# GlcCer 18:1;O2/24:1

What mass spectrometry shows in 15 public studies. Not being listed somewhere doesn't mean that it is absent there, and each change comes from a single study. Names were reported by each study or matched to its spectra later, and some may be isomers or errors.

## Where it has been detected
  basal ganglia (Mus musculus)	2 studies
  cerebellum (Mus musculus)	2 studies
  cerebral cortex (Mus musculus)	2 studies
  hippocampus (Mus musculus)	2 studies
  hypothalamus (Mus musculus)	2 studies
  medulla (Mus musculus)	2 studies
  midbrain (Mus musculus)	2 studies
  olfactory bulb (Mus musculus)	2 studies
  pons (Mus musculus)	2 studies
  thalamus (Mus musculus)	2 studies
  bulb (Allium sativum)	1 study
  blood plasma (Canis lupus familiaris)	1 study
  liver (Homo sapiens)	1 study
  blood plasma (Homo sapiens)	1 study
  urine (Homo sapiens)	1 study
  intestinal lumen (Homo sapiens)	1 study
  stool (Homo sapiens)	1 study
  blood serum (Homo sapiens)	1 study
  HAP1 cells (Homo sapiens)	1 study
  HEK293 cells (Homo sapiens)	1 study
  iPSC-derived microglia (Homo sapiens)	1 study
  optic nerve (Mus musculus)	1 study
  liver (Mus musculus)	1 study
  lung airways (Mus musculus)	1 study
  heart (Mus musculus)	1 study
  blood plasma (Rattus norvegicus)	1 study
  fruit (Solanum lycopersicum)	1 study

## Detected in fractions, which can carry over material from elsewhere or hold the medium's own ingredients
  corpus luteum, lipid droplets (Bos taurus)	1 study

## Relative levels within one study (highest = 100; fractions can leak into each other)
  Mus musculus: medulla 100, pons 87, thalamus 72, midbrain 62, down to olfactory bulb 28

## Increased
  cirrhosis vs normal liver histology — blood plasma from adult patients undergoing surgery — 2x (n=20)
  prednisolone (3 days) vs before treatment — blood plasma of fasted adult Beagle dogs in the prednisolone study — 2.1x (n=8)
  16 weeks vs 3 weeks old — cerebellum of male and female C57BL/6NCrl mice — 2x (n=16)
  VLCAD knockout vs wild type, both on chow diet and fed — hearts of seven-month-old male mice on a chow diet, fed — 2.6x (n=9)
  GBA1 knockout vs wild type — human HEK293 cells — 2x (n=15)
  house dust mite sensitization vs saline, filtered air — microdissected lung airways of adult female BALB/c mice — 2.7x (n=8)

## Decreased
  high-fat diet vs low-fat control diet, before meal — blood plasma of rats fed a high-fat diet vs blood plasma of rats fed a low-fat control diet — 3.1x (n=10)
  high-fat diet vs low-fat control diet, after meal — blood plasma of rats fed a high-fat diet vs blood plasma of rats fed a low-fat control diet — 3.6x (n=10)
  ATP13A2 knockout vs wild type, both untreated — human HAP1 cells — 2x (n=4)

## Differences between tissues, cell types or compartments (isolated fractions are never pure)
  cerebellum vs cerebral cortex, both 16 weeks old — Mus musculus — 2x higher (n=16)